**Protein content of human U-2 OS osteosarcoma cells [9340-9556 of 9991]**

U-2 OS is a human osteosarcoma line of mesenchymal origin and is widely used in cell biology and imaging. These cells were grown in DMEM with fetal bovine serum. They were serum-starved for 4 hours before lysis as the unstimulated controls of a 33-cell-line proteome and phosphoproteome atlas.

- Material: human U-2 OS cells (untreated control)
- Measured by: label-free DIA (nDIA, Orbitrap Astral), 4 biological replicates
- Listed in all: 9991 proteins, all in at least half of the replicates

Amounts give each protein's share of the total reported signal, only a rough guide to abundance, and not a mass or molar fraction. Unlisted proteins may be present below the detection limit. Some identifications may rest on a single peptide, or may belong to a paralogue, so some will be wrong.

ZNF585B: 1.7 ppm, detected in 3 of 4; CFAP97: 1.7 ppm; KCNH8: 1.7 ppm, detected in 3 of 4; FAM221A: 1.7 ppm; PDPN: 1.7 ppm; OTUD3: 1.7 ppm; SYTL5: 1.7 ppm; CECR2: 1.7 ppm; CENPVL1/CENPVL2: 1.7 ppm; C2orf42: 1.7 ppm; ZNRF1: 1.7 ppm; SGCB: 1.7 ppm; MLX: 1.7 ppm; NAP1L2: 1.7 ppm; ZNF367: 1.7 ppm; MACIR: 1.7 ppm; HOXC9: 1.7 ppm; TM2D1: 1.7 ppm; TMEM127: 1.7 ppm; ZBTB41: 1.7 ppm; MLLT10: 1.7 ppm; HDAC4: 1.7 ppm; SEMA3B: 1.7 ppm; PAQR4: 1.7 ppm; LINS1: 1.7 ppm; ZNF597: 1.7 ppm; HTD2: 1.7 ppm; TECPR2: 1.7 ppm; ZSCAN29: 1.7 ppm; XRCC2: 1.7 ppm, detected in 3 of 4.
KCTD2: 1.6 ppm; TMEM268: 1.6 ppm; GRID1: 1.6 ppm; FAT4: 1.6 ppm; SLC22A4: 1.6 ppm; C2CD2L: 1.6 ppm; RWDD2A: 1.6 ppm; TNFAIP3: 1.6 ppm; ZNF408: 1.6 ppm; SERAC1: 1.6 ppm; LOC114841035: 1.6 ppm; ODC1: 1.6 ppm; PER3: 1.6 ppm; ETV4: 1.6 ppm; ITIH5: 1.6 ppm; FUT4: 1.6 ppm; ABTB1: 1.6 ppm; TMEM161B: 1.6 ppm; HLA-F: 1.6 ppm; RORA: 1.6 ppm; LIFR: 1.6 ppm; CRAMP1: 1.6 ppm; FBXL4: 1.6 ppm, detected in 3 of 4; ERICH1: 1.6 ppm; PTP4A3: 1.6 ppm; S1PR5: 1.6 ppm; SNAI1: 1.6 ppm; PLEKHH3: 1.6 ppm; TMEM219: 1.6 ppm; MAGEA3: 1.6 ppm.
HID1: 1.6 ppm; CLUAP1: 1.6 ppm; TMEM120B: 1.6 ppm; TMEM14A: 1.6 ppm; PRRX2: 1.6 ppm; SLC7A5P1: 1.6 ppm, detected in 3 of 4; RIT1: 1.6 ppm; EPHB6: 1.6 ppm; WBP1L: 1.6 ppm; SGMS2: 1.6 ppm; MYL1: 1.6 ppm; FANCC: 1.6 ppm; CITED2: 1.6 ppm; FBXO46: 1.6 ppm; MAGEF1: 1.6 ppm; ZNF611: 1.6 ppm; GPANK1: 1.6 ppm; ZNF652: 1.6 ppm; PTPRN: 1.6 ppm; KIF24: 1.6 ppm; PHTF2: 1.6 ppm; AQP11: 1.6 ppm, detected in 2 of 4; B3GALNT1: 1.6 ppm; GTF3C6: 1.6 ppm; ZNF70: 1.6 ppm; SLC4A11: 1.6 ppm; VSIG10: 1.6 ppm; PRKX: 1.6 ppm; BCL11B: 1.6 ppm; RGS19: 1.6 ppm.
BRF2: 1.6 ppm; TMEM38A: 1.6 ppm; SLC35D2: 1.6 ppm; TMEM17: 1.5 ppm; GPSM3: 1.5 ppm; RCAN3: 1.5 ppm; B3GNTL1: 1.5 ppm; ZNF239: 1.5 ppm; ZNF888: 1.5 ppm; SH2B3: 1.5 ppm; SC5D: 1.5 ppm, detected in 3 of 4; DNAH12: 1.5 ppm; HERC6: 1.5 ppm, detected in 3 of 4; MFAP3: 1.5 ppm; SYNGAP1: 1.5 ppm; PEX2: 1.5 ppm; LARGE1: 1.5 ppm; ZNF276: 1.5 ppm; COLEC12: 1.5 ppm; SAGE1: 1.5 ppm; ZNF7: 1.5 ppm; ZNF12: 1.5 ppm; MMP9: 1.5 ppm; ABHD2: 1.5 ppm; PCSK5: 1.5 ppm; GALNT5: 1.5 ppm; OAZ2: 1.5 ppm; KIZ: 1.5 ppm; DAAM2: 1.5 ppm; ZGRF1: 1.5 ppm.
SP4: 1.5 ppm; TYRO3: 1.5 ppm; PCDHGB1: 1.5 ppm; SRGAP3: 1.5 ppm, detected in 3 of 4; APH1B: 1.5 ppm; KREMEN2: 1.5 ppm; ANKRD13C: 1.5 ppm; CDT1: 1.5 ppm; HMSD: 1.5 ppm; ATP23: 1.5 ppm; PCDHB15: 1.5 ppm, detected in 3 of 4; SHQ1: 1.5 ppm; CA11: 1.5 ppm; TMEM200A: 1.5 ppm; B3GNT2: 1.5 ppm; FBXO44: 1.5 ppm; ZNF260: 1.5 ppm; RFFL: 1.5 ppm; RTEL1: 1.4 ppm; B4GALT5: 1.4 ppm; DUSP1: 1.4 ppm; PLEKHG5: 1.4 ppm; SPA17: 1.4 ppm; PWP2: 1.4 ppm; NTNG1: 1.4 ppm; ATP10D: 1.4 ppm; MBOAT1: 1.4 ppm; AMN1: 1.4 ppm; GNGT2: 1.4 ppm; CPAP: 1.4 ppm.
DUS4L: 1.4 ppm; SLC36A4: 1.4 ppm; SLC35E2B: 1.4 ppm; INHBA: 1.4 ppm; UNC5B: 1.4 ppm, detected in 3 of 4; GEM: 1.4 ppm; ZSWIM6: 1.4 ppm; ZNF655: 1.4 ppm; ADIPOR1: 1.4 ppm; ST3GAL5: 1.4 ppm; NRXN2: 1.4 ppm; TMEM134: 1.4 ppm; ZXDB: 1.4 ppm; ZNF653: 1.4 ppm; RGS7: 1.4 ppm, detected in 3 of 4; CDH6: 1.4 ppm; ANKRD34A: 1.4 ppm; NINJ1: 1.4 ppm; ADGRA3: 1.4 ppm; TEN1: 1.4 ppm; FIGN: 1.4 ppm; ANKRD36C: 1.4 ppm; RNF146: 1.4 ppm; NDFIP2: 1.4 ppm; LRIG3: 1.4 ppm; GTF2H2C: 1.4 ppm; SHANK3: 1.4 ppm; PCDHB13: 1.4 ppm; IGDCC4: 1.4 ppm; TET3: 1.4 ppm.
PPP1R15B: 1.4 ppm; ZNF28: 1.4 ppm; ZKSCAN4: 1.4 ppm; ENPP5: 1.4 ppm; IDNK: 1.4 ppm, detected in 3 of 4; COP1: 1.4 ppm; FCHO1: 1.4 ppm; TEAD2: 1.4 ppm, detected in 3 of 4; ZNF460: 1.4 ppm; DET1: 1.4 ppm; MUC1: 1.4 ppm; DNAH10: 1.4 ppm; SHLD3: 1.4 ppm, detected in 3 of 4; C8orf88: 1.4 ppm; CCDC8: 1.4 ppm; TSNARE1: 1.4 ppm; SLC22A5: 1.4 ppm; ZNF250: 1.4 ppm; KRT16: 1.4 ppm; NOX4: 1.4 ppm; NUDT13: 1.4 ppm; LRFN3: 1.4 ppm; PCDHA12: 1.4 ppm; NMU: 1.4 ppm; NR0B1: 1.4 ppm, detected in 3 of 4; SOX13: 1.3 ppm; IFFO2: 1.3 ppm; OCC1: 1.3 ppm; ZNF503: 1.3 ppm; FGD5: 1.3 ppm.
KMT5A: 1.3 ppm; MFSD8: 1.3 ppm; ATP8A2: 1.3 ppm; LACC1: 1.3 ppm, detected in 3 of 4; ALPK1: 1.3 ppm; RBAK: 1.3 ppm; LYST: 1.3 ppm.